# PRP46, Pre-mRNA-splicing factor PRP46, Saccharomyces cerevisiae

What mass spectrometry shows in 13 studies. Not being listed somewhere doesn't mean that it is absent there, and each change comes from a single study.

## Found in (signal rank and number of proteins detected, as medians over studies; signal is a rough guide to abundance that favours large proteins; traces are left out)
cultured cells  rank 2400 of 4200 (7 studies, 610 to 3000)

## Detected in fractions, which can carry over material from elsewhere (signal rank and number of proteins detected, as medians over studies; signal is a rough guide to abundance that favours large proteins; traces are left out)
cultured cells, chromatin  rank 1300 of 4600 (1 study)

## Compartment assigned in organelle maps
nucleus  yeast cells

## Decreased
tunicamycin (4 h) vs untreated [wild-type Saccharomyces cerevisiae cells grown in SCD medium]: 1.6× (n=4)
tunicamycin (4 h) vs untreated, in rpn4 deletion cells [wild-type Saccharomyces cerevisiae cells grown in SCD medium]: 1.9× (n=4)
Zeocin vs untreated, in wild-type cells [chromatin fraction of alpha-factor G1-arrested Saccharomyces cerevisiae cells]: 1.7× (n=3)
oleate vs glucose as carbon source [whole cells of Saccharomyces cerevisiae strain BY4741]: 1.5× (n=4)

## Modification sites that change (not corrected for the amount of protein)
S58 phosphorylation (Q12417): nitrogen starvation vs exponential growth, wild type [Saccharomyces cerevisiae wild-type cells grown in synthetic dextrose complete medium]: 1.7× lower (n=6)